Staphylococcus aureus SAOUHSC_02855, LysM domain protein [Q2FV81]

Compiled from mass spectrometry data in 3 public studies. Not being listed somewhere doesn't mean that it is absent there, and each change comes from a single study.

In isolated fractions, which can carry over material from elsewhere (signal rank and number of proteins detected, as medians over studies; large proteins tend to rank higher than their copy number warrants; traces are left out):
cultured cells, culture medium: #230 of 800 (1 study)

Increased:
stp deletion vs wild type, in Staphylococcus aureus cultures exposed to acidic DMEM: 3-fold (n=4)

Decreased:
pknB deletion vs wild type, in Staphylococcus aureus cultures exposed to acidic DMEM: 1.6-fold (n=4)
3.13 µM I16 vs DMSO, stationary phase, in Staphylococcus aureus NCTC 8325 cultures in stationary growth phase: 2.6-fold (n=3)